== BCAM2681 (Lipoprotein), Burkholderia cenocepacia ==

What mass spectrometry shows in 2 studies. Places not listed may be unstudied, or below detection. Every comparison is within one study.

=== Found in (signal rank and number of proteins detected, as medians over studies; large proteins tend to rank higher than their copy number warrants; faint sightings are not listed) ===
• cultured cells | no. 400 of 1800 (1 study)

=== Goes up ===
• OGC deletion vs wild type, in Burkholderia cenocepacia K56-2 whole cells grown in LB: quantified only in ΔOGC (n=5)
• pglL and OGC double deletion vs wild type, in Burkholderia cenocepacia K56-2 whole cells grown in LB: quantified only in ΔpglL ΔOGC (n=5)